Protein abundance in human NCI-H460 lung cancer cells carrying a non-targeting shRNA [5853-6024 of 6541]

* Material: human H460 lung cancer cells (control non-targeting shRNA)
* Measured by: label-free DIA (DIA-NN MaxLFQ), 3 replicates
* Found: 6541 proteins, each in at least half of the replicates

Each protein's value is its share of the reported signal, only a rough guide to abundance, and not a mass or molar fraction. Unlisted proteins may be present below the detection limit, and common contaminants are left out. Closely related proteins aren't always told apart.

| rank | gene | accession | protein | amount (ppm) | found in |
| --- | --- | --- | --- | --- | --- |
| 5853 | RALGAPA1 | Q6GYQ0 | Ral GTPase-activating protein subunit alpha-1 | 9.4 | 3/3 |
| 5854 | HDAC4 | P56524 | Histone deacetylase 4 | 9.4 | 3/3 |
| 5855 | ARHGAP25 | P42331 | Rho GTPase-activating protein 25 | 9.3 | 3/3 |
| 5856 | FMC1 | Q96HJ9 | Protein FMC1 homolog | 9.3 | 3/3 |
| 5857 | RASA2 | Q15283 | Ras GTPase-activating protein 2 | 9.3 | 3/3 |
| 5858 | ASB6 | Q9NWX5 | Ankyrin repeat and SOCS box protein 6 | 9.3 | 3/3 |
| 5859 | ERCC6 | Q03468 | DNA excision repair protein ERCC-6 | 9.3 | 3/3 |
| 5860 | ZNFX1 | Q9P2E3 | NFX1-type zinc finger-containing protein 1 | 9.3 | 3/3 |
| 5861 | B3GNT2 | Q9NY97 | N-acetyllactosaminide beta-1,3-N-acetylglucosaminyltransferase 2 | 9.3 | 3/3 |
| 5862 | TAF12 | Q16514 | Transcription initiation factor TFIID subunit 12 | 9.3 | 3/3 |
| 5863 | DVL3 | Q92997 | Segment polarity protein dishevelled homolog DVL-3 | 9.3 | 3/3 |
| 5864 | PKP4 | Q99569 | Plakophilin-4 | 9.3 | 3/3 |
| 5865 | PALS1 | Q8N3R9 | Protein PALS1 | 9.3 | 3/3 |
| 5866 | TRMT61B | Q9BVS5 | tRNA (adenine(58)-N(1))-methyltransferase, mitochondrial | 9.3 | 3/3 |
| 5867 | XK | P51811 | Endoplasmic reticulum membrane adapter protein XK | 9.3 | 3/3 |
| 5868 | PITX1 | P78337 | Pituitary homeobox 1 | 9.2 | 3/3 |
| 5869 | PTPN6 | P29350 | Tyrosine-protein phosphatase non-receptor type 6 | 9.2 | 3/3 |
| 5870 | SPECC1 | Q5M775 | Cytospin-B | 9.2 | 3/3 |
| 5871 | B4GAT1 | O43505 | Beta-1,4-glucuronyltransferase 1 | 9.2 | 3/3 |
| 5872 | DAG1 | Q14118 | Dystroglycan 1 | 9.2 | 3/3 |
| 5873 | MSL3 | Q8N5Y2 | MSL complex subunit 3 | 9.2 | 3/3 |
| 5874 | OTUD5 | Q96G74 | OTU domain-containing protein 5 | 9.2 | 3/3 |
| 5875 | ID1 | P41134 | DNA-binding protein inhibitor ID-1 | 9.2 | 3/3 |
| 5876 | AP5S1 | Q9NUS5 | AP-5 complex subunit sigma-1 | 9.2 | 3/3 |
| 5877 | RERE | Q9P2R6 | Arginine-glutamic acid dipeptide repeats protein | 9.2 | 3/3 |
| 5878 | SPIN4 | Q56A73 | Spindlin-4 | 9.2 | 3/3 |
| 5879 | ANKRD46 | Q86W74 | Ankyrin repeat domain-containing protein 46 | 9.2 | 3/3 |
| 5880 | CENPI | Q92674 | Centromere protein I | 9.2 | 3/3 |
| 5881 | ZFP92 | A6NM28 | Zinc finger protein 92 homolog | 9.1 | 3/3 |
| 5882 | SAMD4B | Q5PRF9 | Protein Smaug homolog 2 | 9.1 | 3/3 |
| 5883 | DDHD1 | Q8NEL9 | Phospholipase DDHD1 | 9.1 | 3/3 |
| 5884 | GTPBP8 | Q8N3Z3 | GTP-binding protein 8 | 9.1 | 2/3 |
| 5885 | SPIN2A/SPIN2B | Q99865 | Spindlin-2A | 9.1 | 3/3 |
| 5886 | SP4 | Q02446 | Transcription factor Sp4 | 9.1 | 3/3 |
| 5887 | SHKBP1 | Q8TBC3 | SH3KBP1-binding protein 1 | 9.1 | 3/3 |
| 5888 | CASP8AP2 | Q9UKL3 | CASP8-associated protein 2 | 9.1 | 3/3 |
| 5889 | ITGB3BP | Q13352 | Centromere protein R | 9 | 3/3 |
| 5890 | ENGASE | Q8NFI3 | Cytosolic endo-beta-N-acetylglucosaminidase | 9 | 3/3 |
| 5891 | BTD | P43251 | Biotinidase | 9 | 3/3 |
| 5892 | PICK1 | Q9NRD5 | PRKCA-binding protein | 9 | 3/3 |
| 5893 | ATP11A | P98196 | Phospholipid-transporting ATPase IH | 9 | 3/3 |
| 5894 | SIX5 | Q8N196 | Homeobox protein SIX5 | 9 | 3/3 |
| 5895 | RETSAT | Q6NUM9 | All-trans-retinol 13,14-reductase | 9 | 3/3 |
| 5896 | R3HDM1 | Q15032 | R3H domain-containing protein 1 | 9 | 3/3 |
| 5897 | SENP7 | Q9BQF6 | Sentrin-specific protease 7 | 9 | 3/3 |
| 5898 | DGKZ | Q13574 | Diacylglycerol kinase zeta | 9 | 3/3 |
| 5899 | CDCA2 | Q69YH5 | Cell division cycle-associated protein 2 | 9 | 3/3 |
| 5900 | CHST14 | Q8NCH0 | Carbohydrate sulfotransferase 14 | 9 | 3/3 |
| 5901 | PHF8 | Q9UPP1 | Histone lysine demethylase PHF8 | 9 | 3/3 |
| 5902 | SENP6 | Q9GZR1 | Sentrin-specific protease 6 | 9 | 3/3 |
| 5903 | NANP | Q8TBE9 | N-acylneuraminate-9-phosphatase | 9 | 3/3 |
| 5904 | MCRS1 | Q96EZ8 | Microspherule protein 1 | 9 | 3/3 |
| 5905 | PTPN9 | P43378 | Tyrosine-protein phosphatase non-receptor type 9 | 9 | 3/3 |
| 5906 | CHST11 | Q9NPF2 | Carbohydrate sulfotransferase 11 | 9 | 3/3 |
| 5907 | SNAP47 | Q5SQN1 | Synaptosomal-associated protein 47 | 9 | 3/3 |
| 5908 | INO80 | Q9ULG1 | Chromatin-remodeling ATPase INO80 | 8.9 | 3/3 |
| 5909 | SYNJ2BP | P57105 | Synaptojanin-2-binding protein | 8.9 | 3/3 |
| 5910 | PLGRKT | Q9HBL7 | Plasminogen receptor (KT) | 8.9 | 3/3 |
| 5911 | KAT14 | Q9H8E8 | Cysteine-rich protein 2-binding protein | 8.9 | 3/3 |
| 5912 | TMEM237 | Q96Q45 | Transmembrane protein 237 | 8.9 | 3/3 |
| 5913 | ZHX1 | Q9UKY1 | Zinc fingers and homeoboxes protein 1 | 8.9 | 3/3 |
| 5914 | KDM8 | Q8N371 | Bifunctional peptidase and arginyl-hydroxylase JMJD5 | 8.9 | 3/3 |
| 5915 | GOLM1 | Q8NBJ4 | Golgi membrane protein 1 | 8.8 | 3/3 |
| 5916 | ZNF281 | Q9Y2X9 | Zinc finger protein 281 | 8.8 | 3/3 |
| 5917 | SIN3B | O75182 | Paired amphipathic helix protein Sin3b | 8.8 | 3/3 |
| 5918 | TDRD7 | Q8NHU6 | Tudor domain-containing protein 7 | 8.8 | 3/3 |
| 5919 | PHF21A | Q96BD5 | PHD finger protein 21A | 8.8 | 3/3 |
| 5920 | SLC44A1 | Q8WWI5 | Choline transporter-like protein 1 | 8.8 | 3/3 |
| 5921 | PRIMPOL | Q96LW4 | DNA-directed primase/polymerase protein | 8.8 | 3/3 |
| 5922 | FBXO5 | Q9UKT4 | F-box only protein 5 | 8.8 | 3/3 |
| 5923 | SUV39H1 | O43463 | Histone-lysine N-methyltransferase SUV39H1 | 8.8 | 3/3 |
| 5924 | FGFR1OP2 | Q9NVK5 | FGFR1 oncogene partner 2 | 8.8 | 3/3 |
| 5925 | HASPIN | Q8TF76 | Serine/threonine-protein kinase haspin | 8.8 | 3/3 |
| 5926 | TBC1D20 | Q96BZ9 | TBC1 domain family member 20 | 8.8 | 3/3 |
| 5927 | NXNL1 | Q96CM4 | Nucleoredoxin-like protein 1 | 8.7 | 2/3 |
| 5928 | REXO1 | Q8N1G1 | RNA exonuclease 1 homolog | 8.7 | 3/3 |
| 5929 | CAMKMT | Q7Z624 | Calmodulin-lysine N-methyltransferase | 8.7 | 3/3 |
| 5930 | FEZ2 | Q9UHY8 | Fasciculation and elongation protein zeta-2 | 8.7 | 3/3 |
| 5931 | CARD19 | Q96LW7 | Caspase recruitment domain-containing protein 19 | 8.7 | 3/3 |
| 5932 | PLOD2 | O00469 | Procollagen-lysine,2-oxoglutarate 5-dioxygenase 2 | 8.7 | 3/3 |
| 5933 | ING3 | Q9NXR8 | Inhibitor of growth protein 3 | 8.7 | 3/3 |
| 5934 | RCHY1 | Q96PM5 | RING finger and CHY zinc finger domain-containing protein 1 | 8.7 | 3/3 |
| 5935 | ZNF385A | Q96PM9 | Zinc finger protein 385A | 8.7 | 3/3 |
| 5936 | CDIN1 | Q9Y2V0 | CDAN1-interacting nuclease 1 | 8.7 | 3/3 |
| 5937 | ZBED1 | O96006 | E3 SUMO-protein ligase ZBED1 | 8.7 | 3/3 |
| 5938 | GARRE1 | O15063 | Granule associated Rac and RHOG effector protein 1 | 8.7 | 3/3 |
| 5939 | TTC28 | Q96AY4 | Tetratricopeptide repeat protein 28 | 8.7 | 3/3 |
| 5940 | UPRT | Q96BW1 | Uracil phosphoribosyltransferase homolog | 8.7 | 3/3 |
| 5941 | MLX | Q9UH92 | Max-like protein X | 8.7 | 3/3 |
| 5942 | PYROXD1 | Q8WU10 | Pyridine nucleotide-disulfide oxidoreductase domain-containing protein 1 | 8.7 | 3/3 |
| 5943 | PANK3 | Q9H999 | Pantothenate kinase 3 | 8.6 | 3/3 |
| 5944 | FNBP1 | Q96RU3 | Formin-binding protein 1 | 8.6 | 3/3 |
| 5945 | RNASEH1 | O60930 | Ribonuclease H1 | 8.6 | 3/3 |
| 5946 | TSKS | Q9UJT2 | Testis-specific serine kinase substrate | 8.6 | 3/3 |
| 5947 | FBXL15 | Q9H469 | F-box/LRR-repeat protein 15 | 8.6 | 3/3 |
| 5948 | EMSY | Q7Z589 | BRCA2-interacting transcriptional repressor EMSY | 8.6 | 3/3 |
| 5949 | DHRS7B | Q6IAN0 | Dehydrogenase/reductase SDR family member 7B | 8.6 | 3/3 |
| 5950 | LIN9 | Q5TKA1 | Protein lin-9 homolog | 8.6 | 3/3 |
| 5951 | PTPN18 | Q99952 | Tyrosine-protein phosphatase non-receptor type 18 | 8.6 | 3/3 |
| 5952 | BLZF1 | Q9H2G9 | Golgin-45 | 8.6 | 3/3 |
| 5953 | RETREG2 | Q8NC44 | Reticulophagy regulator 2 | 8.6 | 3/3 |
| 5954 | NAB2 | Q15742 | NGFI-A-binding protein 2 | 8.6 | 3/3 |
| 5955 | LIX1L | Q8IVB5 | LIX1-like protein | 8.6 | 3/3 |
| 5956 | CEP350 | Q5VT06 | Centrosome-associated protein 350 | 8.6 | 3/3 |
| 5957 | COX16 | Q9P0S2 | Cytochrome c oxidase assembly protein COX16 homolog, mitochondrial | 8.6 | 3/3 |
| 5958 | CLTCL1 | P53675 | Clathrin heavy chain 2 | 8.6 | 3/3 |
| 5959 | MAP4K3 | Q8IVH8 | Mitogen-activated protein kinase kinase kinase kinase 3 | 8.6 | 3/3 |
| 5960 | CEP131 | Q9UPN4 | Centrosomal protein of 131 kDa | 8.5 | 3/3 |
| 5961 | DGCR6L | Q9BY27 | Protein DGCR6L | 8.5 | 3/3 |
| 5962 | MITF | O75030 | Microphthalmia-associated transcription factor | 8.5 | 2/3 |
| 5963 | CTIF | O43310 | CBP80/20-dependent translation initiation factor | 8.5 | 3/3 |
| 5964 | RBL1 | P28749 | Retinoblastoma-like protein 1 | 8.5 | 3/3 |
| 5965 | MEF2D | Q14814 | Myocyte-specific enhancer factor 2D | 8.5 | 3/3 |
| 5966 | EFCAB14 | O75071 | EF-hand calcium-binding domain-containing protein 14 | 8.5 | 2/3 |
| 5967 | USP40 | Q9NVE5 | Ubiquitin carboxyl-terminal hydrolase 40 | 8.5 | 3/3 |
| 5968 | SLC20A2 | Q08357 | Sodium-dependent phosphate transporter 2 | 8.5 | 3/3 |
| 5969 | SLC25A23 | Q9BV35 | Mitochondrial adenyl nucleotide antiporter SLC25A23 | 8.5 | 3/3 |
| 5970 | EME1 | Q96AY2 | Structure-specific endonuclease subunit EME1 | 8.5 | 3/3 |
| 5971 | CYLD | Q9NQC7 | Ubiquitin carboxyl-terminal hydrolase CYLD | 8.5 | 3/3 |
| 5972 | ZNF91 | Q05481 | Zinc finger protein 91 | 8.5 | 3/3 |
| 5973 | TANC2 | Q9HCD6 | Protein TANC2 | 8.5 | 3/3 |
| 5974 | CMTR2 | Q8IYT2 | Cap-specific mRNA (nucleoside-2'-O-)-methyltransferase 2 | 8.4 | 3/3 |
| 5975 | ALKBH3 | Q96Q83 | Alpha-ketoglutarate-dependent dioxygenase alkB homolog 3 | 8.4 | 3/3 |
| 5976 | PUSL1 | Q8N0Z8 | tRNA pseudouridine synthase-like 1 | 8.4 | 3/3 |
| 5977 | PARP14 | Q460N5 | Protein mono-ADP-ribosyltransferase PARP14 | 8.4 | 3/3 |
| 5978 | EXO1 | Q9UQ84 | Exonuclease 1 | 8.4 | 3/3 |
| 5979 | RTTN | Q86VV8 | Rotatin | 8.4 | 3/3 |
| 5980 | SHPRH | Q149N8 | E3 ubiquitin-protein ligase SHPRH | 8.4 | 3/3 |
| 5981 | PIM1 | P11309 | Serine/threonine-protein kinase pim-1 | 8.4 | 3/3 |
| 5982 | SUMF1 | Q8NBK3 | Formylglycine-generating enzyme | 8.4 | 3/3 |
| 5983 | EHBP1 | Q8NDI1 | EH domain-binding protein 1 | 8.4 | 3/3 |
| 5984 | LYSMD1 | Q96S90 | LysM and putative peptidoglycan-binding domain-containing protein 1 | 8.4 | 3/3 |
| 5985 | SKIC3 | Q6PGP7 | Superkiller complex protein 3 | 8.4 | 3/3 |
| 5986 | AGTPBP1 | Q9UPW5 | Cytosolic carboxypeptidase 1 | 8.4 | 3/3 |
| 5987 | PROCR | Q9UNN8 | Endothelial protein C receptor | 8.4 | 3/3 |
| 5988 | PRKAB2 | O43741 | 5'-AMP-activated protein kinase subunit beta-2 | 8.4 | 3/3 |
| 5989 | WDR45B | Q5MNZ6 | WD repeat domain phosphoinositide-interacting protein 3 | 8.4 | 3/3 |
| 5990 | EPB41L1 | Q9H4G0 | Band 4.1-like protein 1 | 8.4 | 3/3 |
| 5991 | UTRN | P46939 | Utrophin | 8.3 | 3/3 |
| 5992 | ABCG2 | Q9UNQ0 | Broad substrate specificity ATP-binding cassette transporter ABCG2 | 8.3 | 3/3 |
| 5993 | L1RE1 | Q9UN81 | LINE-1 retrotransposable element ORF1 protein | 8.3 | 3/3 |
| 5994 | ZBTB2 | Q8N680 | Zinc finger and BTB domain-containing protein 2 | 8.3 | 3/3 |
| 5995 | UNC13B | O14795 | Protein unc-13 homolog B | 8.3 | 3/3 |
| 5996 | TRAPPC14 | Q8WVR3 | Trafficking protein particle complex subunit 14 | 8.3 | 3/3 |
| 5997 | LEPR | P48357 | Leptin receptor | 8.3 | 3/3 |
| 5998 | ZCCHC7 | Q8N3Z6 | Zinc finger CCHC domain-containing protein 7 | 8.3 | 3/3 |
| 5999 | LDLR | P01130 | Low-density lipoprotein receptor | 8.3 | 3/3 |
| 6000 | LCMT2 | O60294 | tRNA wybutosine-synthesizing protein 4 | 8.3 | 3/3 |
| 6001 | GTF2H5 | Q6ZYL4 | General transcription factor IIH subunit 5 | 8.3 | 3/3 |
| 6002 | BCL2L11 | O43521 | Bcl-2-like protein 11 | 8.3 | 3/3 |
| 6003 | CEP152 | O94986 | Centrosomal protein of 152 kDa | 8.3 | 3/3 |
| 6004 | IFIH1 | Q9BYX4 | Interferon-induced helicase C domain-containing protein 1 | 8.3 | 3/3 |
| 6005 | CENPS | Q8N2Z9 | Centromere protein S | 8.3 | 3/3 |
| 6006 | AKAP10 | O43572 | A-kinase anchor protein 10, mitochondrial | 8.3 | 3/3 |
| 6007 | DNA2 | P51530 | DNA replication ATP-dependent helicase/nuclease DNA2 | 8.3 | 3/3 |
| 6008 | MIER3 | Q7Z3K6 | Mesoderm induction early response protein 3 | 8.2 | 3/3 |
| 6009 | RABL2A/RABL2B | Q9UBK7 | Rab-like protein 2A | 8.2 | 3/3 |
| 6010 | TIGD2 | Q4W5G0 | Tigger transposable element-derived protein 2 | 8.2 | 3/3 |
| 6011 | ZNHIT3 | Q15649 | Zinc finger HIT domain-containing protein 3 | 8.2 | 3/3 |
| 6012 | SCYL3 | Q8IZE3 | Protein-associating with the carboxyl-terminal domain of ezrin | 8.2 | 3/3 |
| 6013 | MBOAT2 | Q6ZWT7 | Membrane-bound glycerophospholipid O-acyltransferase 2 | 8.2 | 3/3 |
| 6014 | IREB2 | P48200 | Iron-responsive element-binding protein 2 | 8.2 | 3/3 |
| 6015 | PRR14 | Q9BWN1 | Proline-rich protein 14 | 8.2 | 3/3 |
| 6016 | ZNF692 | Q9BU19 | Zinc finger protein 692 | 8.2 | 3/3 |
| 6017 | PHF12 | Q96QT6 | PHD finger protein 12 | 8.2 | 2/3 |
| 6018 | SIRT2 | Q8IXJ6 | NAD-dependent protein deacetylase sirtuin-2 | 8.2 | 3/3 |
| 6019 | FBXO9 | Q9UK97 | F-box only protein 9 | 8.2 | 3/3 |
| 6020 | CDC42BPB | Q9Y5S2 | Serine/threonine-protein kinase MRCK beta | 8.2 | 3/3 |
| 6021 | XXYLT1 | Q8NBI6 | Xyloside xylosyltransferase 1 | 8.2 | 3/3 |
| 6022 | VPS54 | Q9P1Q0 | Vacuolar protein sorting-associated protein 54 | 8.1 | 3/3 |
| 6023 | ATP9B | O43861 | Probable phospholipid-transporting ATPase IIB | 8.1 | 3/3 |
| 6024 | FURIN | P09958 | Furin | 8.1 | 3/3 |